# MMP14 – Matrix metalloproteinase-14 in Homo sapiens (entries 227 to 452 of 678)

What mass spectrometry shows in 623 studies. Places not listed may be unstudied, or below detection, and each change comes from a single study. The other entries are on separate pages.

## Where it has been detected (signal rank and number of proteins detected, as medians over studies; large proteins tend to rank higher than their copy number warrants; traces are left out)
• NCI-H2030 cells  no. 2200 of 5600 (2 studies, 1200 to 3100)
• epidermis of skin equivalent  no. 1800 of 3700 (1 study)
• Huh7 cells (Homo sapiens with SARS coronavirus)  no. 2400 of 6500 (1 study)
• luminal progenitor cells  no. 2200 of 5800 (1 study)
• iPSC-derived cardiomyocyte differentiation culture  no. 1900 of 4400 (1 study)
• ACH-3P cells  no. 1500 of 2600 (1 study)
• SK-N-SH cells (Homo sapiens with Severe acute respiratory syndrome coronavirus 2)  no. 2000 of 4600 (1 study)
• 2102Ep cells  no. 1700 of 3200 (1 study)
• SQ20B cells  no. 1700 of 3200 (1 study)
• breast  no. 2400 of 6600 (2 studies, 2000 to 2800)
• meibomian gland carcinoma cells  no. 1800 of 3800 (1 study)
• COR-L24 cells  no. 2800 of 8500 (1 study)
• skin tumor  no. 2400 of 6500 (1 study)
• UPMM2 cells  no. 1600 of 3000 (1 study)
• trophectoderm stem cells  no. 1600 of 3000 (1 study)
• bronchial epithelial cells (Homo sapiens with Severe acute respiratory syndrome coronavirus 2)  no. 2200 of 5400 (1 study)
• medulloblastoma  no. 2600 of 7700 (2 studies, 2500 to 2800)
• HBEC3-KT cells  no. 2100 of 4600 (1 study)
• trophectoderm-like cells  no. 2800 of 8600 (1 study)
• ERα-CALUX cells  no. 2100 of 4700 (1 study)
• 92-1 cells  no. 1700 of 2900 (1 study)
• bronchial epithelial cells (Homo sapiens with Severe acute respiratory syndrome-related coronavirus)  no. 2300 of 5400 (1 study)
• internal thoracic artery endothelial cells  no. 1700 of 3000 (1 study)
• A375 cells  no. 2500 of 6500 (8 studies, middle half 2100 to 3700)
• embryonic stem cells  no. 2600 of 7100 (6 studies, 1900 to 3900)
• RCC4 cells  no. 2500 of 6300 (1 study)
• dermal lymphatic endothelial cells  no. 2100 of 4600 (1 study)
• glioblastoma stem cells  no. 1600 of 2500 (1 study)
• cardiac organoids  no. 2300 of 5200 (2 studies, 2200 to 2400)
• OCI-AML3 cells  no. 2300 of 5200 (2 studies, 790 to 3700)
• lung microvascular endothelial cells  no. 2100 of 4600 (1 study)
• Huh7 cells (Homo sapiens with MERS coronavirus)  no. 2600 of 6900 (1 study)
• liver metastasis  no. 2700 of 7000 (1 study)
• kidney organoids  no. 2000 of 3800 (2 studies, 1700 to 2300)
• iPSC-derived myoblasts  no. 2400 of 5700 (1 study)
• KURAMOCHI cells  no. 2300 of 5100 (1 study)
• myotubes  no. 1900 of 3700 (2 studies, 1200 to 2700)
• lung  no. 3000 of 8800 (3 studies, 1900 to 4800)
• GAMG cells  no. 2600 of 6600 (1 study)
• NCI-H838 cells  no. 1800 of 3100 (1 study)
• ES-2 cells  no. 2300 of 4800 (1 study)
• HGEK-16 gingival keratinocytes (Homo sapiens with Aggregatibacter actinomycetemcomitans)  no. 1900 of 3300 (1 study)
• MO3.13 cells  no. 1800 of 3100 (1 study)
• articular chondrocytes  no. 2800 of 7200 (1 study)
• MKN45 cells  no. 1600 of 2400 (1 study)
• cerebral organoids  no. 2800 of 6800 (4 studies, 2100 to 3200)
• granulosa cells  no. 2300 of 4600 (3 studies, 1100 to 3100)
• iPSC-derived dopaminergic neurons  no. 3200 of 8800 (1 study)
• dermal microvascular endothelial cells  no. 2800 of 6700 (2 studies, 1800 to 3800)
• JSQ-3 cells  no. 1900 of 3300 (1 study)
• gastric cancer cell lines  no. 3000 of 7500 (1 study)
• colon  no. 2400 of 4800 (3 studies, 1100 to 2700)
• A673 cells  no. 2600 of 5900 (2 studies, 2300 to 3000)
• ovarian clear cell carcinoma cells  no. 2700 of 6100 (1 study)
• HGEK-16 gingival keratinocytes (Homo sapiens with Aggregatibacter aphrophilus with Aggregatibacter actinomycetemcomitans)  no. 2000 of 3300 (1 study)
• RPTEC/TERT1 cells  no. 2200 of 4000 (1 study)
• HGEK-16 gingival keratinocytes  no. 1900 of 3100 (1 study)
• pancreatic stroma  no. 2600 of 5300 (1 study)
• HL-60 cells  no. 2700 of 5900 (1 study)
• myoblasts  no. 2000 of 3400 (1 study)
• HGEK-16 gingival keratinocytes (Homo sapiens with Aggregatibacter aphrophilus)  no. 2000 of 3300 (1 study)
• brown adipocytes  no. 2000 of 3100 (1 study)
• H226 cells  no. 2000 of 3100 (1 study)
• lung adenocarcinoma cells  no. 3000 of 7100 (2 studies, 2600 to 3400)
• intracellular in epithelial cells (Pseudomonas aeruginosa with Homo sapiens)  no. 2300 of 4200 (1 study)
• NCI-H292 cells  no. 2800 of 6000 (1 study)
• rectal cancer  no. 2300 of 4000 (1 study)
• metastatic pancreatic ductal adenocarcinoma tumor  no. 3000 of 7000 (1 study)
• UPMM3 cells  no. 2100 of 3200 (1 study)
• kidney  no. 2900 of 6400 (1 study)
• D283 Med cells  no. 3600 of 9600 (1 study)
• OECM-1 cells  no. 3000 of 6700 (1 study)
• myoblasts (Homo sapiens with Zika virus)  no. 2100 of 3300 (1 study)
• 451Lu cells  no. 2300 of 4000 (1 study)
• thoracic aorta  no. 3000 of 6800 (1 study)
• colorectal tumor  no. 3300 of 8000 (2 studies, 2800 to 3800)
• synovial membrane  no. 3100 of 7000 (1 study)
• iPSC-derived neurons  no. 3000 of 6300 (2 studies, 2900 to 3100)
• HMEC-1 cells  no. 2200 of 3300 (1 study)
• ovarian tumor  no. 3300 of 7300 (3 studies, 2900 to 3300)
• liver spheroids  no. 3000 of 5900 (1 study)
• iPSC-derived cardiomyocytes  no. 3100 of 6500 (3 studies, 1700 to 4000)
• BeWo b30 cells  no. 2500 of 4000 (1 study)
• pancreatic cancer cell lines  no. 2300 of 3500 (1 study)
• NCI-H1975 cells  no. 3500 of 7900 (1 study)
• fibroblasts (Homo sapiens with human cytomegalovirus)  no. 3200 of 6600 (1 study)
• hepatic progenitor cells  no. 2300 of 3400 (1 study)
• embryoid bodies  no. 3400 of 7200 (1 study)
• tumor pericytes  no. 3000 of 5600 (1 study)
• Hep3B2.1-7 cells  no. 3200 of 6600 (1 study)
• bladder cancer cell lines  no. 2800 of 4900 (1 study)
• 143B cells  no. 2700 of 4500 (1 study)
• SK-HEP-1 cells  no. 2500 of 3600 (1 study)
• SCaBER cells  no. 3000 of 5400 (1 study)
• RKO cells  no. 3600 of 7100 (2 studies, 3300 to 3800)
• SNU-423 cells  no. 3500 of 6600 (1 study)
• pancreatic stellate cells  no. 2800 of 4200 (1 study)
• HMC3 cells  no. 3900 of 8100 (2 studies, 3600 to 4200)
• Ewing sarcoma xenograft tumors (Homo sapiens with Mus musculus)  no. 3300 of 5600 (1 study)
• UM-UC-3 cells  no. 3200 of 5200 (1 study)
• stem cell-derived islets  no. 3000 of 4700 (1 study)
• exocrine pancreas parenchyma  no. 3400 of 5900 (1 study)
• Caco-2 cells (Homo sapiens with Severe acute respiratory syndrome coronavirus 2)  no. 3900 of 7400 (1 study)
• LS180 cells  no. 4700 of 11000 (1 study)
• skin organoid epidermis  no. 3800 of 7100 (1 study)
• cultured breast cell line  no. 3800 of 6900 (1 study)
• MDA-MB-468 cells  no. 4700 of 11000 (1 study)
• intestinal organoid monolayers (Homo sapiens with microbial community)  no. 3600 of 6300 (1 study)
• bronchoalveolar lavage fluid  no. 3100 of 4600 (1 study)
• germinal vesicle oocytes  no. 3600 of 6000 (1 study)
• Caco-2 cells  no. 3600 of 6300 (2 studies, 3400 to 3900)
• SW480 cells  no. 3800 of 6900 (5 studies, 1000 to 5200)
• H9 embryonic stem cells  no. 3100 of 4600 (1 study)
• low-grade serous ovarian carcinoma cell lines  no. 3400 of 5500 (1 study)
• SH-SY5Y cells  no. 4200 of 8000 (2 studies, 4100 to 4300)
• HCT116 cells  no. 4200 of 8100 (4 studies, 3200 to 4800)
• HPAF-II cells  no. 3300 of 4900 (1 study)
• SEM cells  no. 4300 of 8100 (1 study)
• iPSC-derived neural cells  no. 4400 of 8300 (1 study)
• iPSC-derived cardiac cells  no. 4000 of 6800 (1 study)
• MCF7 cells  no. 4500 of 8600 (1 study)
• patient-derived tumoroids  no. 4000 of 6600 (1 study)
• Merkel cell carcinoma xenograft tumor (Homo sapiens with Mus musculus)  no. 5100 of 11000 (1 study)
• colon organoids  no. 4300 of 7500 (1 study)
• Huh7 cells (Homo sapiens with Severe acute respiratory syndrome coronavirus 2)  no. 4400 of 7600 (1 study)
• pluripotent stem cells  no. 3800 of 5600 (1 study)
• organotypic epidermis  no. 4200 of 6700 (1 study)
• OVCAR-8 cells  no. 4200 of 6600 (1 study)
• cancer cell lines  no. 4300 of 6600 (1 study)
• HCCLM3 cells  no. 4100 of 5800 (1 study)
• HepG2 cells  no. 4900 of 8400 (4 studies, 3300 to 5300)
• DLD-1 cells  no. 5200 of 9300 (2 studies, 4900 to 5500)
• Calu-3 cells (Homo sapiens with Severe acute respiratory syndrome coronavirus 2)  no. 4700 of 7500 (2 studies, 4600 to 4800)
• Calu-3 cells  no. 4700 of 7400 (2 studies, 4400 to 5100)
• LS1034 cells  no. 4900 of 7900 (1 study)
• OV81.2 cells  no. 4700 of 7200 (1 study)
• induced neurons  no. 5000 of 7600 (3 studies, 3900 to 5400)
• BLM cells  no. 5000 of 7700 (1 study)
• pancreatic neuroendocrine neoplasm  no. 4800 of 7000 (1 study)
• SW1463 cells  no. 5600 of 8600 (1 study)
• HEK293 cells  no. 6400 of 11000 (1 study)
• PSN1 cells  no. 5900 of 8900 (1 study)

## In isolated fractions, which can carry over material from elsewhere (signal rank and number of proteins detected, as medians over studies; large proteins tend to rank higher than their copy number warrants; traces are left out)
• pancreatic stellate cells, cell surface  no. 28 of 1800 (1 study)
• N/TERT keratinocytes, cell surface  no. 64 of 2800 (1 study)
• fibroblasts, culture medium  no. 29 of 400 (1 study)
• HFFF-TERT fibroblasts, cell surface  no. 66 of 1900 (2 studies, 45 to 86)
• HaCaT cells, cell surface  no. 53 of 1100 (1 study)
• PC-3 cells, extracellular vesicles  no. 100 of 3600 (1 study)
• THP-1 cells, cell surface  no. 43 of 540 (1 study)
• engineered vascular tissue, ECM-enriched extract (guanidine)  no. 180 of 7800 (1 study)
• engineered vascular tissue, soluble extract  no. 180 of 8100 (1 study)
• ARPE-19 cells, early endosomes  no. 130 of 2600 (1 study)
• LNCaP cells, extracellular vesicles  no. 170 of 3800 (1 study)
• OVCAR-8 cells, cell surface  no. 120 of 1300 (1 study)
• foreskin fibroblasts, cytoplasm  no. 270 of 5900 (1 study)
• ARPE-19 cells, extracellular vesicles  no. 150 of 1700 (1 study)
• glioma cells, extracellular vesicles  no. 120 of 980 (1 study)
• SK-N-AS cells, plasma membrane  no. 250 of 4400 (1 study)
• MDA-MB-231 cells, cell surface  no. 49 of 170 (1 study)
• trophectoderm stem cells, extracellular vesicles  no. 180 of 2300 (1 study)
• MRC-5 cells, membranes  no. 220 of 2800 (1 study)
• CD14+ monocytes, cell surface  no. 94 of 500 (1 study)
• IMR-90 cells, lysosomes  no. 170 of 1300 (1 study)
• ARPE-19 cells, late endosomes  no. 230 of 2400 (1 study)
• HF-TERT fibroblasts, cell surface (Homo sapiens with human cytomegalovirus)  no. 200 of 1700 (1 study)
• vascular smooth muscle cells, extracellular vesicles  no. 310 of 3900 (1 study)
• brain microvascular endothelial cells, extracellular vesicles  no. 250 of 2200 (2 studies, 240 to 260)
• pancreatic stellate cells, culture medium  no. 180 of 1100 (1 study)
• myoblasts, membranes  no. 300 of 3000 (1 study)
• iPSC-derived cardiac fibroblast matrix, decellularized extracellular matrix  no. 420 of 5700 (1 study)
• metastatic melanoma tissue, extracellular vesicles  no. 440 of 6000 (1 study)
• foreskin fibroblasts, nucleus  no. 390 of 4500 (1 study)
• 786-O cells, extracellular vesicles  no. 160 of 690 (1 study)
• breast fibroblasts, extracellular vesicles  no. 260 of 1900 (1 study)
• RS4;11 cells, cell surface  no. 310 of 2600 (1 study)
• MDA-MB-231 cells, extracellular vesicles  no. 280 of 1800 (5 studies, 210 to 610)
• fibroblasts, organelles  no. 550 of 6700 (1 study)
• cardiac progenitor cells, extracellular vesicles  no. 210 of 960 (2 studies, 160 to 260)
• HBEC34-KT cells, culture medium  no. 250 of 1400 (1 study)
• SUP-B15 cells, cell surface  no. 330 of 2300 (1 study)
• fibroblasts, organelles (Homo sapiens with Murine respirovirus)  no. 570 of 6700 (1 study)
• HaCaT cells, culture medium  no. 250 of 1200 (2 studies, 240 to 260)
• MRC-5 cells, extracellular vesicles  no. 230 of 830 (1 study)
• BxPC-3 cells, extracellular vesicles (Homo sapiens with Rattus norvegicus)  no. 250 of 960 (1 study)
• IMR-90 cells, insoluble fraction  no. 690 of 7300 (1 study)
• colorectal cancer organoids, culture medium  no. 490 of 3700 (1 study)
• cancer-associated myofibroblasts, culture medium  no. 260 of 1000 (1 study)
• adipocytes, mitochondria  no. 370 of 2000 (1 study)
• pancreatic cancer cell lines, cell surface  no. 500 of 3600 (1 study)
• placental mesenchymal stromal cells, extracellular vesicles  no. 250 of 880 (1 study)
• trophectoderm stem cells, cell surface  no. 280 of 1000 (1 study)
• stem cells from human exfoliated deciduous teeth, culture medium  no. 410 of 2100 (1 study)
• HT-1197 cells, amyloid fraction  no. 360 of 1500 (1 study)
• rhabdomyosarcoma cells, membranes  no. 620 of 4500 (1 study)
• HUVEC, extracellular matrix deposit  no. 390 of 1700 (1 study)
• bone marrow mesenchymal stromal cells, culture medium  no. 420 of 1900 (1 study)
• THP-1 macrophages, culture medium  no. 330 of 1200 (1 study)
• MDA-MB-231 cells, culture medium  no. 480 of 2500 (2 studies, 360 to 600)
• SEM cells, cell surface  no. 470 of 2400 (1 study)
• BV-173 cells, cell surface  no. 490 of 2500 (1 study)
• myotubes, culture medium  no. 500 of 2500 (1 study)
• kidney organoids, cellular fraction  no. 690 of 4100 (1 study)
• PC-3 cells, membranes  no. 750 of 4600 (1 study)
• cancer-associated fibroblasts, culture medium  no. 710 of 4100 (1 study)
• dental pulp stem cells, culture medium  no. 560 of 2300 (1 study)
• fibroblasts, mitochondria  no. 580 of 2300 (1 study)
• HS-5 cells, culture medium  no. 560 of 1900 (1 study)
• IMR-90 cells, soluble fraction  no. 1100 of 7100 (1 study)
• umbilical vein endothelial cells, mitochondria  no. 750 of 2900 (1 study)
• fibroblasts, nucleus  no. 1200 of 6600 (1 study)
• virions (Zaire ebolavirus with Homo sapiens)  no. 820 of 3300 (1 study)
• nasal epithelial cells, mucus  no. 920 of 4000 (1 study)
• fibroblasts, nucleus (Homo sapiens with Murine respirovirus)  no. 1200 of 6600 (1 study)
• ASC52telo cells, extracellular vesicles  no. 890 of 3700 (1 study)
• iPSC-derived astrocytes, extracellular vesicles  no. 930 of 3600 (1 study)
• MOLM-14 cells, extracellular vesicles  no. 830 of 2800 (1 study)
• glioblastoma cells, mitochondria-associated membranes  no. 1500 of 7500 (1 study)
• bronchial epithelial cells, mucus  no. 1100 of 4000 (1 study)
• lung cancer cell lines, culture medium  no. 1100 of 4100 (1 study)
• MDA-MB-231 cells, nucleus  no. 1200 of 4600 (1 study)
• neuroblastoma xenograft, plasma membrane  no. 1300 of 4400 (1 study)

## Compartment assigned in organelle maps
• plasma membrane  MRC-5 cells, fibroblasts, SGBS preadipocytes, CFBE41o- cells

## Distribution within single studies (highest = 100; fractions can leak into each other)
• upper aerodigestive tract cancer cell lines 100, central nervous system cancer cell lines 83, soft tissue cancer cell lines 82, urinary tract cancer cells 66, down to biliary tract cancer cell lines 8
• HBMEC/ciB cells plasma membrane 100, hCMEC/D3 cells plasma membrane 62, HBMEC/ciB cells crude membranes 56, hCMEC/D3 cells crude membranes 35
• BT-549 cells 100, HCC1187 cells 40, HCC70 cells 31, HCC1937 cells 19, down to LCC2 cells 13
• BT-549 cells 100, MDA-MB-231 cells 36, HCC2157 cells 35, HCC1937 cells 26, down to MDA-MB-453 cells 16